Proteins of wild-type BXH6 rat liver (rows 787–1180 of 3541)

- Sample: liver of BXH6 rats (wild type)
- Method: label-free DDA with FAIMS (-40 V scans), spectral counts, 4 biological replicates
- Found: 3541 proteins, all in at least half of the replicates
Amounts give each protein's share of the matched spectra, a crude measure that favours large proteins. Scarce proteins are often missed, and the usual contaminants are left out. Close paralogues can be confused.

Symbol,Description,Amount (%)
Rpl9,Large ribosomal subunit protein uL6,0.035
Ran,GTP-binding nuclear protein Ran,0.035
Pdxdc1,Pyridoxal-dependent decarboxylase domain-containing protein 1,0.035
H1f2,"H1.2 linker histone, cluster member",0.035
Usp14,Ubiquitin carboxyl-terminal hydrolase,0.035
Ywhag,14-3-3 protein gamma,0.035
Lima1,LIM domain and actin-binding protein 1,0.035
Abcb4,Phosphatidylcholine translocator ABCB4,0.035
Ap1g1,AP-1 complex subunit gamma,0.035
Ndufb10,NADH dehydrogenase [ubiquinone] 1 beta subcomplex subunit 10,0.035
Strap,Serine-threonine kinase receptor-associated protein,0.035
Gys2,"Glycogen [starch] synthase, liver",0.035
Ndufv2,"NADH dehydrogenase [ubiquinone] flavoprotein 2, mitochondrial",0.035
Col6a1,Collagen alpha-1(VI) chain,0.035
Rpsa,Small ribosomal subunit protein uS2,0.035
Cap1,Adenylyl cyclase-associated protein 1,0.035
Scrn3,Secernin 3,0.035
Nucb1,Nucleobindin-1,0.035
Auh,"Methylglutaconyl-CoA hydratase, mitochondrial",0.035
Asrgl1,Isoaspartyl peptidase/L-asparaginase,0.035
Ddc,Aromatic-L-amino-acid decarboxylase,0.035
Tpt1,Translationally-controlled tumor protein,0.035
Cmas,N-acylneuraminate cytidylyltransferase,0.035
Fahd2a,"Oxaloacetate tautomerase Fahd2a, mitochondrial",0.035
Nsfl1c,NSFL1 cofactor p47,0.035
Cfh,Complement factor H,0.035
Ptges2,Prostaglandin E synthase 2,0.035
Hmgcl,"Hydroxymethylglutaryl-CoA lyase, mitochondrial",0.035
Gsto1,Glutathione S-transferase omega-1,0.035
Naprt,Nicotinate phosphoribosyltransferase,0.035
Bhmt2,S-methylmethionine--homocysteine S-methyltransferase BHMT2,0.035
Slc4a1,Band 3 anion transport protein,0.035
Aldh1b1,"Aldehyde dehydrogenase X, mitochondrial",0.035
Picalm,Phosphatidylinositol-binding clathrin assembly protein,0.035
Tut7,RNA uridylyltransferase,0.035
rCG_57450,RCG57450,0.035
Cyp2c12,"Cytochrome P450 2C12, female-specific",0.034
Eif3i,Eukaryotic translation initiation factor 3 subunit I,0.034
Sf1,Splicing factor 1,0.034
Hars1,"Histidine--tRNA ligase, cytoplasmic",0.034
Cct6a,T-complex protein 1 subunit zeta,0.034
Add1,Alpha-adducin,0.034
Rpl13a,Large ribosomal subunit protein uL13,0.034
Parva,Alpha-parvin,0.034
Macroh2a1,Core histone macro-H2A.1,0.034
Enpp3,Ectonucleotide pyrophosphatase/phosphodiesterase family member 3,0.034
Psmc4,26S proteasome regulatory subunit 6B,0.034
Bzw1,eIF5-mimic protein 2,0.034
Acad8,"Isobutyryl-CoA dehydrogenase, mitochondrial",0.034
Osbp,Oxysterol-binding protein,0.034
Arfgef2,Brefeldin A-inhibited guanine nucleotide-exchange protein 2,0.033
Dnajc13,DnaJ heat shock protein family (Hsp40) member C13,0.033
Atl2,Atlastin GTPase 2,0.033
Nop58,Nucleolar protein 58,0.033
Rab7a,Ras-related protein Rab-7a,0.033
Rpl18,Large ribosomal subunit protein eL18,0.033
Rpl19,Large ribosomal subunit protein eL19,0.033
Pitpnb,Phosphatidylinositol transfer protein beta isoform,0.033
Chd4,Chromodomain-helicase-DNA-binding protein 4,0.033
Psmd7,"Proteasome 26S subunit, non-ATPase 7",0.033
Copg2,Coatomer subunit gamma-2,0.033
Slc25a10,Mitochondrial dicarboxylate carrier,0.033
Gsta3,Glutathione S-transferase alpha-3,0.033
Gmppa,Mannose-1-phosphate guanylyltransferase regulatory subunit alpha,0.033
Ap3b1,AP-3 complex subunit beta,0.033
Ccdc22,Coiled-coil domain-containing protein 22,0.033
LOC500183,LOC500183 protein,0.033
Crot,Peroxisomal carnitine O-octanoyltransferase,0.033
Epb41l2,Erythrocyte membrane protein band 4.1-like 2,0.033
Abcb7,"Iron-sulfur clusters transporter ABCB7, mitochondrial",0.033
Anxa11,Annexin,0.033
Nme2,Nucleoside diphosphate kinase B,0.033
Akr1e2,"1,5-anhydro-D-fructose reductase",0.033
Samm50,Sorting and assembly machinery component 50 homolog,0.033
Tbl2,Transducin beta-like protein 2,0.033
Xpnpep1,Xaa-Pro aminopeptidase 1,0.033
G6pdx,Glucose-6-phosphate 1-dehydrogenase,0.033
Tomm70,Mitochondrial import receptor subunit TOM70,0.033
Nans,N-acetylneuraminate-9-phosphate synthase,0.033
Tmed10,Transmembrane emp24 domain-containing protein 10,0.033
Gpd2,"Glycerol-3-phosphate dehydrogenase, mitochondrial",0.033
Fermt2,FERM domain containing kindlin 2,0.033
Tnks1bp1,Tankyrase 1 binding protein 1,0.033
Abcg8,ATP-binding cassette sub-family G member 8,0.033
Ugt2b35,UDP-glucuronosyltransferase,0.033
Ankfy1,Ankyrin repeat and FYVE domain containing 1,0.033
Ugt2b1,UDP-glucuronosyltransferase 2B1,0.033
Decr2,"Peroxisomal 2,4-dienoyl-CoA reductase [(3E)-enoyl-CoA-producing]",0.033
Coq9,"Ubiquinone biosynthesis protein COQ9, mitochondrial",0.033
Pcyox1,Prenylcysteine oxidase 1,0.032
Crat,Carnitine O-acetyltransferase,0.032
Mogs,Mannosyl-oligosaccharide glucosidase,0.032
Lonp2,"Lon protease homolog 2, peroxisomal",0.032
Kif1b,Kinesin-like protein KIF1B,0.032
Acot12,Acetyl-coenzyme A thioesterase,0.032
Spg7,Mitochondrial inner membrane m-AAA protease component paraplegin,0.032
Dcaf11,DDB1- and CUL4-associated factor 11,0.032
Coq6,"Ubiquinone biosynthesis monooxygenase COQ6, mitochondrial",0.032
Serpinh1,Serpin H1,0.032
Dnaja3,"DnaJ homolog subfamily A member 3, mitochondrial",0.032
Igh-6,Igh-6 protein,0.032
Idh3B,"Isocitrate dehydrogenase [NAD] subunit beta, mitochondrial",0.032
Gckr,Glucokinase regulatory protein,0.032
Pccb,"Propionyl-CoA carboxylase beta chain, mitochondrial",0.032
Ilk,Scaffold protein ILK,0.032
Npepl1,Aminopeptidase-like 1,0.032
Ttc38,Tetratricopeptide repeat protein 38,0.032
Idi1,Isopentenyl-diphosphate Delta-isomerase 1,0.032
Myo1c,Unconventional myosin-Ic,0.032
Ctsd,Cathepsin D,0.032
Cul1,Cullin-1,0.032
Chchd3,Coiled-coil-helix-coiled-coil-helix domain containing 3,0.032
Cnn3,Calponin-3,0.032
Sel1l,Protein sel-1 homolog 1,0.032
Fech,Ferrochelatase,0.032
Rnh1,Ribonuclease inhibitor,0.032
Cttn,Src substrate cortactin,0.032
Dbnl,Drebrin-like protein,0.032
Eif2a,Eukaryotic translation initiation factor 2A,0.032
Septin7,Septin-7,0.032
Cnpy2,Canopy FGF signaling regulator 2,0.032
Rhoa,Transforming protein RhoA,0.032
Pacsin3,Protein kinase C and casein kinase substrate in neurons 3,0.032
Hnrnpab,Heterogeneous nuclear ribonucleoprotein A/B,0.032
Adi1,Acireductone dioxygenase,0.032
Ndufs7,"NADH dehydrogenase [ubiquinone] iron-sulfur protein 7, mitochondrial",0.032
Gbp6,"ATP-binding cassette, subfamily G (WHITE), member 3",0.032
Yars1,"Tyrosine--tRNA ligase, cytoplasmic",0.032
Aadac,Arylacetamide deacetylase,0.032
Smarcc2,"SWI/SNF related, matrix associated, actin dependent regulator of chromatin, subfamily c, member 2",0.032
Arpc4,"Actin related protein 2/3 complex, subunit 4",0.032
Snx1,Sorting nexin-1,0.032
Psat1,Phosphoserine aminotransferase,0.032
Gmps,GMP synthase [glutamine-hydrolyzing],0.031
Mdh1,"Malate dehydrogenase, cytoplasmic",0.031
Rps8,Small ribosomal subunit protein eS8,0.031
Cyfip1,Cytoplasmic FMR1-interacting protein,0.031
Ehd1,EH domain-containing protein 1,0.031
Skic2,SKI2 subunit of superkiller complex,0.031
Coro1c,Coronin,0.031
Hdhd3,Haloacid dehalogenase-like hydrolase domain-containing protein 3,0.031
Dtx3l,E3 ubiquitin-protein ligase,0.031
Arhgdia,Rho GDP-dissociation inhibitor 1,0.031
Atp13a1,Endoplasmic reticulum transmembrane helix translocase,0.031
Slco1a4,Solute carrier organic anion transporter family member 1A4,0.031
Fggy,FGGY carbohydrate kinase domain-containing protein,0.031
Ssb,Lupus La protein homolog,0.031
Ddx21,Nucleolar RNA helicase 2,0.031
Srsf1,Serine/arginine-rich splicing factor 1,0.031
Abcf1,ATP-binding cassette sub-family F member 1,0.031
Dap3,Small ribosomal subunit protein mS29,0.031
Cycs,"Cytochrome c, somatic",0.031
Ethe1,"Persulfide dioxygenase ETHE1, mitochondrial",0.03
Tfr2,Transferrin receptor protein 2,0.03
Zw10,Centromere/kinetochore protein zw10 homolog,0.03
Pck2,Phosphoenolpyruvate carboxykinase,0.03
Arfgap2,ADP-ribosylation factor GTPase-activating protein 2,0.03
Aldh16a1,Aldehyde dehydrogenase family 16 member A1,0.03
Mvd,Diphosphomevalonate decarboxylase,0.03
Uqcrb,Cytochrome b-c1 complex subunit 7,0.03
Gclm,Glutamate--cysteine ligase regulatory subunit,0.03
Slc25a12,"Electrogenic aspartate/glutamate antiporter SLC25A12, mitochondrial",0.03
Ipo4,"Importin 4 (Predicted), isoform CRA_b",0.03
Jup,Junction plakoglobin,0.03
Fermt3,FERM domain containing kindlin 3,0.03
Eftud2,116 kDa U5 small nuclear ribonucleoprotein component,0.03
Cyp3a18,Cytochrome P450 3A18,0.03
Parp1,Poly [ADP-ribose] polymerase 1,0.03
Rap1a,Ras-related protein Rap-1A,0.03
Eps15,Epidermal growth factor receptor pathway substrate 15,0.03
Cyp2t1,unspecific monooxygenase,0.03
AABR07016623.1,Large ribosomal subunit protein eL28,0.03
Preb,Guanine nucleotide-exchange factor SEC12,0.03
Ubap2l,Ubiquitin associated protein 2-like,0.03
Tagln2,Transgelin-2,0.03
Sec24c,"SEC24 homolog C, COPII coat complex component",0.03
Acot2,"Acyl-coenzyme A thioesterase 2, mitochondrial",0.03
Clic1,Chloride intracellular channel protein 1,0.03
Itgav,Integrin subunit alpha V,0.03
Gns,N-acetylglucosamine-6-sulfatase,0.03
Actr2,Actin-related protein 2,0.03
Cdc37,Hsp90 co-chaperone Cdc37,0.03
Nt5c2,Cytosolic purine 5'-nucleotidase,0.03
Eif3g,Eukaryotic translation initiation factor 3 subunit G,0.03
Eif4e,Eukaryotic translation initiation factor 4E,0.03
Eif2s2,Eukaryotic translation initiation factor 2 subunit 2,0.03
Irgm,Immunity-related GTPase family M protein,0.03
Plbd1,Phospholipase B-like 1,0.03
Clint1,Clathrin interactor 1,0.03
Gnmt,Glycine N-methyltransferase,0.03
Psmb1,Proteasome subunit beta type-1,0.03
Mrps27,Small ribosomal subunit protein mS27,0.03
Stt3a,Dolichyl-diphosphooligosaccharide--protein glycosyltransferase subunit STT3A,0.03
St13,Hsc70-interacting protein,0.03
Ptpn11,Tyrosine-protein phosphatase non-receptor type 11,0.03
Aarsd1,Alanyl-tRNA editing protein Aarsd1,0.03
Afdn,Afadin,0.03
Itih1,Inter-alpha-trypsin inhibitor heavy chain H1,0.03
Slc25a1,"Tricarboxylate transport protein, mitochondrial",0.03
Srrt,Arsenite-resistance protein 2,0.03
Erp44,Endoplasmic reticulum resident protein 44,0.03
Nrdc,Nardilysin,0.03
Gspt1,G1 to S phase transition 1,0.03
Ap2m1,AP-2 complex subunit mu,0.03
Clmn,Calmin,0.03
Atl3,Atlastin-3,0.03
Golga4,Golgin subfamily A member 4,0.03
Cfb,Complement factor B,0.03
Hsd17b12,Very-long-chain 3-oxoacyl-CoA reductase,0.03
Hspe1,"10 kDa heat shock protein, mitochondrial",0.03
Myl6,Myosin light polypeptide 6,0.03
Ttpa,Alpha-tocopherol transfer protein,0.03
Akr1b1,Aldo-keto reductase family 1 member B1,0.03
Mtch2,Mitochondrial carrier 2,0.03
Kank2,KN motif and ankyrin repeat domain-containing protein 2,0.03
Eif5,Eukaryotic translation initiation factor 5,0.03
Prrc2c,Proline-rich coiled-coil 2C,0.03
Nit1,Deaminated glutathione amidase,0.03
Farsb,Phenylalanine--tRNA ligase beta subunit,0.03
Atp5me,"ATP synthase F(0) complex subunit e, mitochondrial",0.03
Cops4,COP9 signalosome complex subunit 4,0.03
Ecpas,Ecm29 proteasome adaptor and scaffold,0.03
Pter,N-acetyltaurine hydrolase,0.03
Rpl26,Large ribosomal subunit protein uL24,0.03
Tbrg4,FAST kinase domain-containing protein 4,0.03
Ldhd,D-lactate dehydrogenase (cytochrome),0.03
Ruvbl2,RuvB-like helicase,0.03
Itgb2,Integrin beta,0.03
Hrg,Histidine-rich glycoprotein,0.03
Amacr,Alpha-methylacyl-CoA racemase,0.03
C8b,Complement component C8 beta chain,0.028
Naxd,ATP-dependent (S)-NAD(P)H-hydrate dehydratase,0.028
Lyn,Tyrosine-protein kinase Lyn,0.028
Eif3h,Eukaryotic translation initiation factor 3 subunit H,0.028
Cbr1,Carbonyl reductase [NADPH] 1,0.028
Ckap4,Cytoskeleton-associated protein 4,0.028
Cdh2,Cadherin-2,0.028
Hsd17b8,(3R)-3-hydroxyacyl-CoA dehydrogenase,0.028
Rpl13,Large ribosomal subunit protein eL13,0.028
Rps19,Small ribosomal subunit protein eS19,0.028
Blvra,Biliverdin reductase A,0.028
Serpinb9,Serpin family B member 9,0.028
Hexa,Beta-hexosaminidase subunit alpha,0.028
Ppp1r7,Protein phosphatase 1 regulatory subunit 7,0.028
Tbce,Tubulin-specific chaperone E,0.028
Lrpap1,Alpha-2-macroglobulin receptor-associated protein,0.028
Gck,Hexokinase-4,0.028
Rpl24,Large ribosomal subunit protein eL24,0.028
Ndufb4,NADH dehydrogenase [ubiquinone] 1 beta subcomplex subunit 4,0.028
Acp6,Lysophosphatidic acid phosphatase type 6,0.028
Psme2,Proteasome activator complex subunit 2,0.028
Coasy,Bifunctional coenzyme A synthase,0.028
Pacsin2,Protein kinase C and casein kinase substrate in neurons 2 protein,0.028
Iah1,Isoamyl acetate-hydrolyzing esterase 1 homolog,0.028
Pbld,Phenazine biosynthesis-like domain-containing protein,0.028
Psmd9,26S proteasome non-ATPase regulatory subunit 9,0.028
Skp1,S-phase kinase-associated protein 1,0.028
Scly,Selenocysteine lyase,0.028
Aprt,Adenine phosphoribosyltransferase,0.028
Rpl32,Large ribosomal subunit protein eL32,0.028
Ampd2,AMP deaminase 2,0.028
Eml2,Echinoderm microtubule-associated protein-like 2,0.028
Nmnat3,Nicotinamide-nucleotide adenylyltransferase,0.028
Hbb-b1,Globin a1,0.028
Nedd4,E3 ubiquitin-protein ligase NEDD4,0.028
Gcdh,"Glutaryl-CoA dehydrogenase, mitochondrial",0.028
Adsl,Adenylosuccinate lyase,0.028
Nemf,Ribosome quality control complex subunit NEMF,0.028
Mtarc2,Mitochondrial amidoxime reducing component 2,0.028
Ppp2r5d,Serine/threonine-protein phosphatase 2A 56 kDa regulatory subunit,0.028
Slc26a1,Sulfate anion transporter 1,0.028
Ilf3,Interleukin enhancer-binding factor 3,0.028
Cyp2c55,Cytochrome P450 2C55,0.028
Mospd2,Motile sperm domain-containing protein 2,0.028
Colgalt1,procollagen galactosyltransferase,0.028
Fetub,Fetuin-B,0.028
Psma4,Proteasome subunit alpha type-4,0.028
Igtp,Ac2-233,0.028
Sugt1,Protein SGT1 homolog,0.028
Rock1,Rho-associated protein kinase 1,0.028
Dis3l2,DIS3-like exonuclease 2,0.028
Cbs,Cystathionine beta-synthase,0.028
Pfkl,"ATP-dependent 6-phosphofructokinase, liver type",0.028
Cyp2c70,Cytochrome P450 2C70,0.028
Cryz,Quinone oxidoreductase,0.027
Asah1,Acid ceramidase,0.027
Rbm14,RNA-binding protein 14,0.027
Rbm25,RNA-binding protein 25,0.027
Ergic1,Endoplasmic reticulum-Golgi intermediate compartment protein,0.027
Bpnt1,"3'(2'),5'-bisphosphate nucleotidase 1",0.027
Atp6v1h,V-type proton ATPase subunit H,0.027
Pdlim5,PDZ and LIM domain protein 5,0.027
Prkaca,cAMP-dependent protein kinase catalytic subunit alpha,0.027
Mgat1,"Alpha-1,3-mannosyl-glycoprotein 2-beta-N-acetylglucosaminyltransferase",0.027
Ap2s1,AP-2 complex subunit sigma,0.027
Flii,Protein flightless-1 homolog,0.027
Hnrnpa3,Heterogeneous nuclear ribonucleoprotein A3,0.027
Ccdc47,PAT complex subunit CCDC47,0.027
Sf3a1,Splicing factor 3A subunit 1,0.027
Adss2,Adenylosuccinate synthetase isozyme 2,0.027
Adck5,AarF domain containing kinase 5,0.027
Psma3,Proteasome subunit alpha type-3,0.027
Prodh2,Hydroxyproline dehydrogenase,0.027
Fkbp2,peptidylprolyl isomerase,0.027
Itga1,Integrin alpha-1,0.027
Cfi,Complement factor I,0.027
Msra,Mitochondrial peptide methionine sulfoxide reductase,0.027
Cpne3,Copine 3,0.027
Coq5,"2-methoxy-6-polyprenyl-1,4-benzoquinol methylase, mitochondrial",0.027
Sf3b2,"Splicing factor 3b, subunit 2 (Predicted), isoform CRA_a",0.027
Pgm3,Phosphoacetylglucosamine mutase,0.027
Rplp2,Large ribosomal subunit protein P2,0.027
Lmnb2,Lamin B2,0.027
Hagh,"Hydroxyacylglutathione hydrolase, mitochondrial",0.027
Eif2b4,Translation initiation factor eIF2B subunit delta,0.027
Rad23b,UV excision repair protein RAD23 homolog B,0.027
Xylb,Xylulose kinase,0.027
Api5,Apoptosis inhibitor 5,0.027
Swap70,Switching B-cell complex subunit SWAP70,0.027
Cdc5l,Cell division cycle 5-like protein,0.027
Macrod1,ADP-ribose glycohydrolase MACROD1,0.027
Rbm39,RNA-binding protein 39,0.027
Ube2k,Ubiquitin-conjugating enzyme E2 K,0.027
Ppcs,Phosphopantothenate--cysteine ligase,0.027
Abcg5,ATP-binding cassette sub-family G member 5,0.026
Bckdhb,"2-oxoisovalerate dehydrogenase subunit beta, mitochondrial",0.026
Lman2,Lman2 protein,0.026
Ssbp1,"Single-stranded DNA-binding protein, mitochondrial",0.026
Cdc42,Cell division control protein 42 homolog,0.026
Dnaja1,DnaJ homolog subfamily A member 1,0.026
Gsn,Gelsolin,0.026
Iba57,"Iron-sulfur cluster assembly factor IBA57, mitochondrial",0.026
Hnrnph2,Heterogeneous nuclear ribonucleoprotein H2,0.026
Timm50,Mitochondrial import inner membrane translocase subunit TIM50,0.026
Sepsecs,O-phosphoseryl-tRNA(Sec) selenium transferase,0.026
Steap4,Metalloreductase STEAP4,0.026
Cmbl,Carboxymethylenebutenolidase homolog,0.026
Luc7l2,RNA-binding protein Luc7-like,0.026
Gsdmd,"Gasdermin domain containing 1 (Predicted), isoform CRA_a",0.026
Hnrnpul2,Heterogeneous nuclear ribonucleoprotein U-like protein 2,0.026
Sec63,"SEC63 homolog, protein translocation regulator",0.026
Cacybp,Calcyclin-binding protein,0.026
Fdps,Farnesyl pyrophosphate synthase,0.026
Wdr1,WD repeat-containing protein 1,0.026
Parp9,"Poly (ADP-ribose) polymerase family, member 9",0.026
Pls1,Plastin 1,0.026
Apoa4,Apolipoprotein A-IV,0.026
Cd2ap,CD2-associated protein,0.026
Acsl4,Long-chain-fatty-acid--CoA ligase 4,0.026
Txnrd2,"Thioredoxin reductase 2, mitochondrial",0.026
Cgnl1,Cingulin-like 1,0.026
Araf,Serine/threonine-protein kinase A-Raf,0.025
Myl9,Myosin regulatory light polypeptide 9,0.025
Ces1e,Carboxylesterase 1E,0.025
Cbr4,3-oxoacyl-[acyl-carrier-protein] reductase,0.025
Pex5,Peroxisomal targeting signal 1 receptor,0.025
Sf3b3,Splicing factor 3B subunit 3,0.025
Prkag1,5'-AMP-activated protein kinase subunit gamma-1,0.025
Ftl1,Ferritin light chain 1,0.025
Pml,PML nuclear body scaffold,0.025
Sec14l2,SEC14-like protein 2,0.025
Cab39l,Calcium binding protein 39-like,0.025
Hibadh,"3-hydroxyisobutyrate dehydrogenase, mitochondrial",0.025
Blmh,Bleomycin hydrolase,0.025
Abcd1,ATP-binding cassette sub-family D member 1,0.025
Dlg1,Disks large homolog 1,0.025
Rpl15,Large ribosomal subunit protein eL15,0.025
Fhit,Bis(5'-adenosyl)-triphosphatase,0.025
Mfn2,Mitofusin-2,0.025
Dnajb11,DnaJ homolog subfamily B member 11,0.025
Ddx46,Probable ATP-dependent RNA helicase DDX46,0.025
Ppm1a,Protein phosphatase 1A,0.025
Cops2,COP9 signalosome complex subunit 2,0.025
Pdzk1,Na(+)/H(+) exchange regulatory cofactor NHE-RF3,0.025
Scrn2,Secernin-2,0.025
Urad,2-oxo-4-hydroxy-4-carboxy-5-ureidoimidazoline decarboxylase,0.025
Itih2,Inter-alpha-trypsin inhibitor heavy chain 2,0.025
rCG_62600,FAD synthase,0.025
Pik3ap1,Phosphoinositide-3-kinase adaptor protein 1,0.025
Eci3,Enoyl-CoA delta isomerase 2,0.025
Sgpl1,Sphingosine-1-phosphate lyase 1,0.025
Clptm1,CLPTM1 regulator of GABA type A receptor forward trafficking,0.025
Hyi,Putative hydroxypyruvate isomerase,0.025
Nploc4,Nuclear protein localization protein 4 homolog,0.025
Myo6,Unconventional myosin-VI,0.025
Trip12,E3 ubiquitin-protein ligase TRIP12,0.025
Hmgn5,High mobility group nucleosome-binding domain-containing protein 5,0.025
Msn,Moesin,0.025
Itga2b,Integrin alpha-IIb,0.025
Erp29,Endoplasmic reticulum resident protein 29,0.025
Spr,Sepiapterin reductase,0.025
Pkp2,Plakophilin-2,0.025
Pon2,Serum paraoxonase/arylesterase 2,0.025
Psma7,Proteasome subunit alpha type-7,0.025